Putative low density lipoprotein receptor associated protein (37.4 kD) (5N226) in Caenorhabditis elegans

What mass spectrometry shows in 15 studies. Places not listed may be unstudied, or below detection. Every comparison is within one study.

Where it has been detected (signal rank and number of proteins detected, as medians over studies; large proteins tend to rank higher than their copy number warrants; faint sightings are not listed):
- young adult [rank 1700 of 5200 (2 studies, 1400 to 2100)]
- whole organism [rank 2000 of 4800 (4 studies, 1000 to 2800)]
- whole animal [rank 2900 of 5000 (3 studies, 2800 to 3400)]
- whole body [rank 3100 of 5100 (4 studies, 1700 to 3300)]

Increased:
- day 5 vs day 1 of adulthood, wild type — whole adult C. elegans worms — 2.3-fold (n=4)
- day 15 vs day 1 of adulthood, wild type — whole adult C. elegans worms — 1.6-fold (n=4)
- 200 µg/mL silica nanoparticles vs water mock control — whole 4-day-old adult Caenorhabditis elegans EG1285 unc-47p::GFP GABAergic reporter worms — 1.5-fold (n=6)

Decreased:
- L3 larvae (exiting dauer) vs dauer larvae — whole daf-2(e1370) mutant Caenorhabditis elegans larvae — 9.4-fold (n=3)

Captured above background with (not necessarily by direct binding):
- UV-crosslinked vs non-crosslinked oligo(dT) capture, wild type — oligo(dT) pull-downs from young adult wild-type Caenorhabditis elegans worms — quantified only in WT crosslinked (n=2)
- UV-crosslinked vs non-crosslinked oligo(dT) capture, vhl-1(ok161) mutant — oligo(dT) pull-downs from young adult vhl-1(ok161) mutant Caenorhabditis elegans worms — quantified only in vhl-1 crosslinked (n=2)